cspD Cold shock protein CspD in Bacillus subtilis

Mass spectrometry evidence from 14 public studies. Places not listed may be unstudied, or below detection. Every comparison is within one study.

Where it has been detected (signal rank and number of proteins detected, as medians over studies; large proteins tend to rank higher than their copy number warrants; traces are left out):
- spores and germinating cells; rank 21 of 1500 (1 study)
- spores; rank 38 of 1500 (2 studies, 28 to 49)
- pellicle biofilm; rank 140 of 2500 (1 study)
- cultured cells; rank 230 of 1600 (8 studies, middle half 57 to 380)

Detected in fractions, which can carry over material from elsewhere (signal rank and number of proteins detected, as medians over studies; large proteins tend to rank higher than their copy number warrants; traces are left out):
- cultured cells, cytosol; rank 48 of 930 (2 studies, 9 to 87)

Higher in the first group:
- Bacillus subtilis PY79 wild-type cells | 3% ethanol (60 min) vs untreated | 2.3× (n=3)
- Bacillus subtilis PY79 cells with clean deletion of rsbRA-rsbS and all other stressosome components | 3% ethanol (60 min) vs untreated, in stressosome deletion strain | 3.6× (n=3)
- Bacillus subtilis PY79 cells with stop codons in rsbRA and rsbS and deletion of other stressosome components | 3% ethanol (60 min) vs untreated, in rsbRA/rsbS stop-codon strain | 7.1× (n=3)
- Bacillus subtilis 168 cells grown in LB | transition phase vs late exponential phase, wild type | 2.7× (n=4)
- Bacillus subtilis 168 cells grown in LB | ymcA deletion vs wild type, late exponential phase | 2× (n=4)